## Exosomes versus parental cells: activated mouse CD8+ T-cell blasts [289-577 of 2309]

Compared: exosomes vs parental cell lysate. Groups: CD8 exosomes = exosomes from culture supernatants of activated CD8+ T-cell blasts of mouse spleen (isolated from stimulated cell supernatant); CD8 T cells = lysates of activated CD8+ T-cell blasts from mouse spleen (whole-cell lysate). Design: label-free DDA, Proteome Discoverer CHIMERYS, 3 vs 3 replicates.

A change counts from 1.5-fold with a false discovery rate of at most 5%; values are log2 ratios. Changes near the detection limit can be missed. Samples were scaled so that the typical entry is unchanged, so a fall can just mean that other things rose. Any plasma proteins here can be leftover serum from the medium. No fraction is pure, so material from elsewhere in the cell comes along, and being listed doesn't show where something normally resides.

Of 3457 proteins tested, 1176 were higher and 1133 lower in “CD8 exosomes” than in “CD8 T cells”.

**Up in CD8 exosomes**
Gene	Protein id	Description	Log2 ratio
Slc35f2	Q7TML3	Solute carrier family 35 member F2	+5.3
Nsdhl	Q9R1J0	Sterol-4-alpha-carboxylate 3-dehydrogenase, decarboxylating	+5.3
Slc1a4	O35874	Neutral amino acid transporter A	+5.3
Clec2d	Q91V08	C-type lectin domain family 2 member D	+5.3
Rala	P63321	Ras-related protein Ral-A	+5.3
Cdc123	Q8CII2	Translation initiation factor eIF2 assembly protein	+5.3
Susd3	Q9D176	Sushi domain-containing protein 3	+5.3
Cr1l	Q64735	Complement component receptor 1-like protein	+5.3
Ly75	Q60767	Lymphocyte antigen 75	+5.3
Neu3	Q9JMH7	Sialidase-3	+5.3
Vma12	Q5SYH2	Vacuolar ATPase assembly protein VMA12	+5.3
Cd44	P15379	CD44 antigen	+5.2
Prf1	P10820	Perforin-1	+5.2
Cd27	P41272	CD27 antigen	+5.2
Slc44a2	Q8BY89	Choline transporter-like protein 2	+5.2
Slc16a1	P53986	Monocarboxylate transporter 1	+5.2
Evi2a	P20934	Protein EVI2A	+5.2
Tgfb1	P04202	Transforming growth factor beta-1 proprotein	+5.2
Tbc1d10a	P58802	TBC1 domain family member 10A	+5.2
Stxbp3	Q60770	Syntaxin-binding protein 3	+5.2
Niban1	Q3UW53	Protein Niban 1	+5.2
Anxa4	P97429	Annexin A4	+5.2
Cmtm6	Q9CZ69	CKLF-like MARVEL transmembrane domain-containing protein 6	+5.2
Spn	P15702	Leukosialin	+5.2
Ldlr	P35951	Low-density lipoprotein receptor	+5.2
Slc7a5	Q9Z127	Large neutral amino acids transporter small subunit 1	+5.1
Rap1a	P62835	Ras-related protein Rap-1A	+5.1
Cd8b	P10300	T-cell surface glycoprotein CD8 beta chain	+5.1
Vps28	Q9D1C8	Vacuolar protein sorting-associated protein 28 homolog	+5.1
Thoc1	Q8R3N6	THO complex subunit 1	+5.1
Slc29a1	Q9JIM1	Equilibrative nucleoside transporter 1	+5.1
Arxes2	C0HK80	Adipocyte-related X-chromosome expressed sequence 2	+5.1
Ubash3a	Q3V3E1	Ubiquitin-associated and SH3 domain-containing protein A	+5.1
Slc7a1	Q09143	High affinity cationic amino acid transporter 1	+5.1
Slc38a1	Q8K2P7	Sodium-coupled neutral amino acid symporter 1	+5.0
Hycc1	Q6P9N1	Hyccin	+5.0
Rab5b	P61021	Ras-related protein Rab-5B	+5.0
Rhof	Q8BYP3	Rho-related GTP-binding protein RhoF	+5.0
Bst2	Q8R2Q8	Bone marrow stromal antigen 2	+5.0
Itgal	P24063	Integrin alpha-L	+5.0
Mfge8	P21956	Lactadherin	+5.0
Nufip1	Q9QXX8	FMR1-interacting protein NUFIP1	+5.0
Rhbdf2	Q80WQ6	Inactive rhomboid protein 2	+5.0
Stx4	P70452	Syntaxin-4	+5.0
Smyd2	Q8R5A0	N-lysine methyltransferase SMYD2	+5.0
Dpp4	P28843	Dipeptidyl peptidase 4	+4.9
Grk6	O70293	G protein-coupled receptor kinase 6	+4.9
Frmd8	Q3UFK8	FERM domain-containing protein 8	+4.9
Ifitm2	Q99J93	Interferon-induced transmembrane protein 2	+4.9
Serinc3	Q9QZI9	Serine incorporator 3	+4.9
Lrrc32	G3XA59	Transforming growth factor beta activator LRRC32	+4.9
Cd38	P56528	ADP-ribosyl cyclase/cyclic ADP-ribose hydrolase 1	+4.9
Cib1	Q9Z0F4	Calcium and integrin-binding protein 1	+4.9
Slc16a3	P57787	Monocarboxylate transporter 4	+4.9
Rap2c	Q8BU31	Ras-related protein Rap-2c	+4.9
Clcn3	P51791	H(+)/Cl(-) exchange transporter 3	+4.9
Glipr2	Q9CYL5	Golgi-associated plant pathogenesis-related protein 1	+4.8
St14	P56677	Suppressor of tumorigenicity 14 protein homolog	+4.8
Rdx	P26043	Radixin	+4.8
Cd8a	P01731	T-cell surface glycoprotein CD8 alpha chain	+4.8
Gnb1	P62874	Guanine nucleotide-binding protein G(I)/G(S)/G(T) subunit beta-1	+4.8
Vrk3	Q8K3G5	Serine/threonine-protein kinase VRK3	+4.8
Tbca	P48428	Tubulin-specific chaperone A	+4.8
Bsg	P18572	Basigin	+4.8
Ppp1r9b	Q6R891	Neurabin-2	+4.8
Ly9	Q01965	T-lymphocyte surface antigen Ly-9	+4.8
Plscr3	Q9JIZ9	Phospholipid scramblase 3	+4.8
Cd80	Q00609	T-lymphocyte activation antigen CD80	+4.7
Evi2b	Q8VD58	Protein EVI2B	+4.7
Ly6c2	P0CW03	Lymphocyte antigen 6C2	+4.7
Adgre5	Q9Z0M6	Adhesion G protein-coupled receptor E5	+4.7
Ttc7a	Q8BGB2	Tetratricopeptide repeat protein 7A	+4.7

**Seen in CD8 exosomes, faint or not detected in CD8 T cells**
Gene	Protein id	Protein name	Replicates detected
Clec2i	Q9WVF9	C-type lectin domain family 2 member I	3/3
Ctdsp1	P58466	Carboxy-terminal domain RNA polymerase II polypeptide A small phosphatase 1	3/3
Klrd1	O54707	Natural killer cells antigen CD94	3/3
Serping1	P97290	Plasma protease C1 inhibitor	3/3
Mvb12b	Q6KAU4	Multivesicular body subunit 12B	3/3
Pard6b	Q9JK83	Partitioning defective 6 homolog beta	3/3
Afm	O89020	Afamin	3/3
P04212	P04212	T-cell receptor beta chain V region LB2	3/3
Trim27	Q62158	Zinc finger protein RFP	3/3
Slc29a2	Q61672	Equilibrative nucleoside transporter 2	3/3
Map2k5	Q9WVS7	Dual specificity mitogen-activated protein kinase kinase 5	3/3
Ehbp1l1	Q99MS7	EH domain-binding protein 1-like protein 1	3/3
Plxna1	P70206	Plexin-A1	3/3
Slc19a2	Q9EQN9	Thiamine transporter 1	3/3
Mfsd2a	Q9DA75	Sodium-dependent lysophosphatidylcholine symporter 1	3/3
Fam234a	Q8C0Z1	Protein FAM234A	3/3
Gpr18	Q8K1Z6	N-arachidonyl glycine receptor	3/3
Btla	Q7TSA3	B- and T-lymphocyte attenuator	3/3
Ptprs	B0V2N1	Receptor-type tyrosine-protein phosphatase S	3/3
Gpx3	P46412	Glutathione peroxidase 3	3/3
Actr8	Q8R2S9	Actin-related protein 8	3/3
Slc28a2	O88627	Sodium/nucleoside cotransporter 2	3/3
Klra7	Q60654	Killer cell lectin-like receptor 7	3/3
Cd55	Q61475	Complement decay-accelerating factor, GPI-anchored	3/3
Lrrfip2	Q91WK0	Leucine-rich repeat flightless-interacting protein 2	3/3
Marchf5	Q3KNM2	E3 ubiquitin-protein ligase MARCHF5	3/3
Gsta1	P13745	Glutathione S-transferase A1	3/3
Cd1d1	P11609	Antigen-presenting glycoprotein CD1d1	3/3
Fgl2	P12804	Fibroleukin	3/3
Nedd8	P29595	Ubiquitin-like protein NEDD8	3/3
Gpsm2	Q8VDU0	G-protein-signaling modulator 2	3/3
Il27ra	O70394	Interleukin-27 receptor subunit alpha	3/3
Znrf2	Q71FD5	E3 ubiquitin-protein ligase ZNRF2	3/3
Numb	Q9QZS3	Protein numb homolog	3/3
Adam8	Q05910	Disintegrin and metalloproteinase domain-containing protein 8	3/3
Cdan1	Q8CC12	Codanin-1	3/3
Tnfrsf1b	P25119	Tumor necrosis factor receptor superfamily member 1B	3/3
Dtx2	Q8R3P2	Probable E3 ubiquitin-protein ligase DTX2	3/3
Myadm	O35682	Myeloid-associated differentiation marker	3/3
Ctla4	P09793	Cytotoxic T-lymphocyte protein 4	3/3
Farp1	F8VPU2	FERM, ARHGEF and pleckstrin domain-containing protein 1	3/3
Gpm6b	P35803	Neuronal membrane glycoprotein M6-b	3/3
Dpy19l1	A6X919	Protein C-mannosyl-transferase DPY19L1	3/3
P04213	P04213	T-cell receptor beta chain V region C5	3/3
Jak2	Q62120	Tyrosine-protein kinase JAK2	3/3
Cd36	Q08857	Platelet glycoprotein 4	3/3
Mtss1	Q8R1S4	Protein MTSS 1	3/3
Kiaa0319l	Q8K135	Dyslexia-associated protein KIAA0319-like protein	3/3
Stk11	Q9WTK7	Serine/threonine-protein kinase STK11	3/3
Khdc4	Q3TCX3	KH homology domain-containing protein 4	3/3
Slc39a4	Q78IQ7	Zinc transporter ZIP4	3/3
Antxr2	Q6DFX2	Anthrax toxin receptor 2	3/3
Slc16a6	B1AT66	Monocarboxylate transporter 7	3/3
Tgfbi	P82198	Transforming growth factor-beta-induced protein ig-h3	3/3
Cnpy3	Q9DAU1	Protein canopy homolog 3	3/3
Avil	O88398	Advillin	3/3
Ptp4a1	Q63739	Protein tyrosine phosphatase type IVA 1	3/3
Traf3	Q60803	TNF receptor-associated factor 3	3/3
Yipf1	Q91VU1	Protein YIPF1	3/3
Tnfsf8	P32972	Tumor necrosis factor ligand superfamily member 8	3/3
Abcb1a	P21447	ATP-dependent translocase ABCB1	3/3
Atp8a1	P70704	Phospholipid-transporting ATPase IA	3/3
Gnl3l	Q6PGG6	Guanine nucleotide-binding protein-like 3-like protein	3/3
Tmem50a	Q9CXL1	Transmembrane protein 50A	3/3
P01735	P01735	T-cell receptor beta chain V region 86T1	3/3
Slc16a10	Q3U9N9	Monocarboxylate transporter 10	3/3
Prag1	Q571I4	Inactive tyrosine-protein kinase PRAG1	3/3
Gpr107	Q8BUV8	Protein GPR107	3/3
Rabgap1l	A6H6A9	Rab GTPase-activating protein 1-like	3/3
Yipf6	Q8BR70	Protein YIPF6	3/3
Aven	Q9D9K3	Cell death regulator Aven	3/3
Ubtd1	Q91WB7	Ubiquitin domain-containing protein 1	3/3

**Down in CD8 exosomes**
Gene	Accession	Description	Log2 ratio
Mtco2	P00405	Cytochrome c oxidase subunit 2	-3.3
Nup155	Q99P88	Nuclear pore complex protein Nup155	-3.3
Glud1	P26443	Glutamate dehydrogenase 1, mitochondrial	-3.3
Me2	Q99KE1	NAD-dependent malic enzyme, mitochondrial	-3.3
Lrpprc	Q6PB66	Leucine-rich PPR motif-containing protein, mitochondrial	-3.3
Xab2	Q9DCD2	Pre-mRNA-splicing factor SYF1	-3.3
Sdhb	Q9CQA3	Succinate dehydrogenase [ubiquinone] iron-sulfur subunit, mitochondrial	-3.2
Pak1ip1	Q9DCE5	p21-activated protein kinase-interacting protein 1	-3.2
Ikzf1	Q03267	DNA-binding protein Ikaros	-3.2
Etfa	Q99LC5	Electron transfer flavoprotein subunit alpha, mitochondrial	-3.2
Ndufa8	Q9DCJ5	NADH dehydrogenase [ubiquinone] 1 alpha subcomplex subunit 8	-3.2
Ube2c	Q9D1C1	Ubiquitin-conjugating enzyme E2 C	-3.2
Ppan	Q91YU8	Suppressor of SWI4 1 homolog	-3.2
Kifc1	Q9QWT9	Kinesin-like protein KIFC1	-3.2
Nup107	Q8BH74	Nuclear pore complex protein Nup107	-3.2
Lig1	P37913	DNA ligase 1	-3.2
Sufu	Q9Z0P7	Suppressor of fused homolog	-3.2
Gls	D3Z7P3	Glutaminase kidney isoform, mitochondrial	-3.1
Cdc5l	Q6A068	Cell division cycle 5-like protein	-3.1
Aimp1	P31230	Aminoacyl tRNA synthase complex-interacting multifunctional protein 1	-3.1
Ash2l	Q91X20	Set1/Ash2 histone methyltransferase complex subunit ASH2	-3.1
Ints3	Q7TPD0	Integrator complex subunit 3	-3.1
Pspc1	Q8R326	Paraspeckle component 1	-3.1
Lbr	Q3U9G9	Delta(14)-sterol reductase LBR	-3.1
Ubap2l	Q80X50	Ubiquitin-associated protein 2-like	-3.1
Uqcrc2	Q9DB77	Cytochrome b-c1 complex subunit 2, mitochondrial	-3.1
Cyb5a	P56395	Cytochrome b5	-3.1
Eif1	P48024	Eukaryotic translation initiation factor 1	-3.1
Pdhb	Q9D051	Pyruvate dehydrogenase E1 component subunit beta, mitochondrial	-3.1
Uqcrc1	Q9CZ13	Cytochrome b-c1 complex subunit 1, mitochondrial	-3.1
Pdcd11	Q6NS46	Protein RRP5 homolog	-3.1
Luc7l2	Q7TNC4	Putative RNA-binding protein Luc7-like 2	-3.1
Larp4	Q8BWW4	La-related protein 4	-3.1
Atp5f1a	Q03265	ATP synthase F(1) complex subunit alpha, mitochondrial	-3.0
Oxct1	Q9D0K2	Succinyl-CoA:3-ketoacid coenzyme A transferase 1, mitochondrial	-3.0
Nolc1	E9Q5C9	Nucleolar and coiled-body phosphoprotein 1	-3.0
Nup98	Q6PFD9	Nuclear pore complex protein Nup98-Nup96	-3.0
Matr3	Q8K310	Matrin-3	-3.0
Pml	Q60953	Protein PML	-3.0
Pc	Q05920	Pyruvate carboxylase, mitochondrial	-3.0
Hsd17b10	O08756	3-hydroxyacyl-CoA dehydrogenase type-2	-3.0
Trmt112	Q9DCG9	Multifunctional methyltransferase subunit TRM112-like protein	-3.0
Rplp2	P99027	Large ribosomal subunit protein P2	-3.0
Hspa9	P38647	Stress-70 protein, mitochondrial	-3.0
Lyar	Q08288	Cell growth-regulating nucleolar protein	-3.0
Rnaseh2a	Q9CWY8	Ribonuclease H2 subunit A	-3.0
Fus	P56959	RNA-binding protein FUS	-3.0
Ncapg2	Q6DFV1	Condensin-2 complex subunit G2	-2.9
Thoc6	Q5U4D9	THO complex subunit 6 homolog	-2.9
Acadl	P51174	Long-chain specific acyl-CoA dehydrogenase, mitochondrial	-2.9
Dnajc8	Q6NZB0	DnaJ homolog subfamily C member 8	-2.9
Rpl22l1	Q9D7S7	Ribosomal protein eL22-like 1	-2.9
Luc7l3	Q5SUF2	Luc7-like protein 3	-2.9
Dis3	Q9CSH3	Exosome complex exonuclease RRP44	-2.9
Nxf1	Q99JX7	Nuclear RNA export factor 1	-2.9
Eci1	P42125	Enoyl-CoA delta isomerase 1, mitochondrial	-2.9
Ubtf	P25976	Nucleolar transcription factor 1	-2.9
Hcfc1	Q61191	Host cell factor 1	-2.9
Smarca5	Q91ZW3	SWI/SNF-related matrix-associated actin-dependent regulator of chromatin subfamily A member 5	-2.9
Lrrc59	Q922Q8	Leucine-rich repeat-containing protein 59	-2.9
Pycr2	Q922Q4	Pyrroline-5-carboxylate reductase 2	-2.8
Ranbp2	Q9ERU9	E3 SUMO-protein ligase RanBP2	-2.8
Nvl	Q9DBY8	Nuclear valosin-containing protein-like	-2.8
Pcid2	Q8BFV2	PCI domain-containing protein 2	-2.8
Pabpn1	Q8CCS6	Polyadenylate-binding protein 2	-2.8
Serbp1	Q9CY58	SERPINE1 mRNA-binding protein 1	-2.8
Mki67	E9PVX6	Proliferation marker protein Ki-67	-2.8
Hmgb2	P30681	High mobility group protein B2	-2.8
Bcl2l1	Q64373	Bcl-2-like protein 1	-2.8
RtcA	Q9D7H3	RNA 3'-terminal phosphate cyclase	-2.8
Smu1	Q3UKJ7	WD40 repeat-containing protein SMU1	-2.8
Rfc5	Q9D0F6	Replication factor C subunit 5	-2.7

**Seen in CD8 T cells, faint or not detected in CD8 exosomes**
Gene	Protein id	Description	Replicates detected
Lars2	Q8VDC0	Probable leucine--tRNA ligase, mitochondrial	3/3
Sec62	Q8BU14	Translocation protein SEC62	3/3
Lsg1	Q3UM18	Large subunit GTPase 1 homolog	3/3
Mix23	Q8R3Q6	Protein MIX23	3/3
Sra1	Q80VJ2	Steroid receptor RNA activator 1	3/3
Ctsa	P16675	Lysosomal protective protein	3/3
Msantd2	Q6NZR2	Myb/SANT-like DNA-binding domain-containing protein 2	3/3
Ube2s	Q921J4	Ubiquitin-conjugating enzyme E2 S	3/3
Cfdp1	O88271	Craniofacial development protein 1	3/3
Helb	Q6NVF4	DNA helicase B	3/3
Dgcr8	Q9EQM6	Microprocessor complex subunit DGCR8	3/3
Aldh1b1	Q9CZS1	Aldehyde dehydrogenase X, mitochondrial	3/3
Mettl1	Q9Z120	tRNA (guanine-N(7)-)-methyltransferase	3/3
Hccs	P53702	Holocytochrome c-type synthase	3/3
Mrps5	Q99N87	Small ribosomal subunit protein uS5m	3/3
Fam136a	Q9CR98	Protein FAM136A	3/3
Nab2	Q61127	NGFI-A-binding protein 2	3/3
Fmr1	P35922	Fragile X messenger ribonucleoprotein 1	3/3
Macroh2a2	Q8CCK0	Core histone macro-H2A.2	3/3
Kif2c	Q922S8	Kinesin-like protein KIF2C	3/3
Ciapin1	Q8WTY4	Anamorsin	3/3
Tti2	Q8BGV4	TELO2-interacting protein 2	3/3
Trabd	Q99JY4	TraB domain-containing protein	3/3
Timm13	P62075	Mitochondrial import inner membrane translocase subunit Tim13	3/3
Dnajc11	Q5U458	DnaJ homolog subfamily C member 11	3/3
Nipsnap1	O55125	Protein NipSnap homolog 1	3/3
Pfdn6	Q03958	Prefoldin subunit 6	3/3
Derl1	Q99J56	Derlin-1	3/3
Cstf2	Q8BIQ5	Cleavage stimulation factor subunit 2	3/3
Ubc	P0CG50	Polyubiquitin-C	3/3
Decr1	Q9CQ62	2,4-dienoyl-CoA reductase [(3E)-enoyl-CoA-producing], mitochondrial	3/3
Ccnk	O88874	Cyclin-K	3/3
Adnp	Q9Z103	Activity-dependent neuroprotector homeobox protein	3/3
Ovca2	Q9D7E3	Esterase OVCA2	3/3
Edc3	Q8K2D3	Enhancer of mRNA-decapping protein 3	3/3
Wwp1	Q8BZZ3	NEDD4-like E3 ubiquitin-protein ligase WWP1	3/3
Cggbp1	Q8BHG9	CGG triplet repeat-binding protein 1	3/3
Ppil4	Q9CXG3	Peptidyl-prolyl cis-trans isomerase-like 4	3/3
Chd8	Q09XV5	Chromodomain-helicase-DNA-binding protein 8	3/3
Iws1	Q8C1D8	Protein IWS1 homolog	3/3
Ptma	P26350	Prothymosin alpha	3/3
Mfap1a	C0HKD8	Microfibrillar-associated protein 1A	3/3
Chtop	Q9CY57	Chromatin target of PRMT1 protein	3/3
Lsm4	Q9QXA5	U6 snRNA-associated Sm-like protein LSm4	3/3
Kdm2a	P59997	Lysine-specific demethylase 2A	3/3
Ctu2	Q3U308	Cytoplasmic tRNA 2-thiolation protein 2	3/3
Rsl24d1	Q99L28	Probable ribosome biogenesis protein RLP24	3/3
Preb	Q9WUQ2	Guanine nucleotide-exchange factor SEC12	3/3
Hibch	Q8QZS1	3-hydroxyisobutyryl-CoA hydrolase, mitochondrial	3/3
Mrps15	Q9DC71	Small ribosomal subunit protein uS15m	3/3
Asf1b	Q9DAP7	Histone chaperone ASF1B	3/3
Rtf2	Q99K95	Replication termination factor 2	3/3
Bola2	Q8BGS2	BolA-like protein 2	3/3
Pced1b	Q8BGX1	PC-esterase domain-containing protein 1B	3/3
Fundc2	Q9D6K8	FUN14 domain-containing protein 2	3/3
Nfu1	Q9QZ23	NFU1 iron-sulfur cluster scaffold homolog, mitochondrial	3/3
Cirbp	P60824	Cold-inducible RNA-binding protein	3/3
Zc3h18	Q0P678	Zinc finger CCCH domain-containing protein 18	3/3
Ech1	O35459	Delta(3,5)-Delta(2,4)-dienoyl-CoA isomerase, mitochondrial	3/3
Utp25	Q8BTT6	U3 small nucleolar RNA-associated protein 25 homolog	3/3
Kif20a	P97329	Kinesin-like protein KIF20A	3/3
Mrpl10	Q3TBW2	Large ribosomal subunit protein uL10m	3/3
Lzic	Q8K3C3	Protein LZIC	3/3
Nek9	Q8K1R7	Serine/threonine-protein kinase Nek9	3/3
Kri1	Q8VDQ9	Protein KRI1 homolog	3/3
Coq6	Q8R1S0	Ubiquinone biosynthesis monooxygenase COQ6, mitochondrial	3/3
Gadd45gip1	Q9CR59	Large ribosomal subunit protein mL64	3/3
Fam76b	Q80XP8	Protein FAM76B	3/3
Mrpl12	Q9DB15	Large ribosomal subunit protein bL12m	3/3
Thyn1	Q91YJ3	Thymocyte nuclear protein 1	3/3
Zftraf1	P0DW87	Zinc finger TRAF-type-containing protein 1	3/3
Mecr	Q9DCS3	Enoyl-[acyl-carrier-protein] reductase, mitochondrial	3/3
Setd2	E9Q5F9	Histone-lysine N-methyltransferase SETD2	3/3